Title: APZ42_025850, Phosphoethanolamine N-methyltransferase in Daphnia magna

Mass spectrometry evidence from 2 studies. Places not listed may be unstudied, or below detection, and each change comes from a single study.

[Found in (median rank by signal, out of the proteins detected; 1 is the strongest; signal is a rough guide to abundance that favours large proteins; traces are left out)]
- whole body  rank 300 of 4400 (1 study)
- whole organism  rank 250 of 2300 (1 study)
- gut  rank 880 of 5000 (1 study)